# Cyp6a21 – Probable cytochrome P450 6a21 in Drosophila melanogaster

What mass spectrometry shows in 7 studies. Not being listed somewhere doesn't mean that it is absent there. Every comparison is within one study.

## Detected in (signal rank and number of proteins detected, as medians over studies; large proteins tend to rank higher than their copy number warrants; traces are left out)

midgut  no. 680 of 1400 (3 studies, 540 to 1100)
larva  no. 1400 of 5100 (2 studies)
female reproductive tract  no. 1100 of 1700 (1 study)
prepupa  no. 3400 of 6900 (1 study)
testis  no. 4000 of 5700 (1 study)

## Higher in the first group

whole third instar Drosophila melanogaster larvae | heterozygous atg2 mutation vs mtDNA mutator alone | 1.8-fold (n=4)
whole third instar Drosophila melanogaster larvae | heterozygous dilp1 mutation vs mtDNA mutator alone | 2.2-fold (n=4)
whole third instar Drosophila melanogaster larvae | heterozygous tim14 mutation vs mtDNA mutator alone | 1.9-fold (n=4)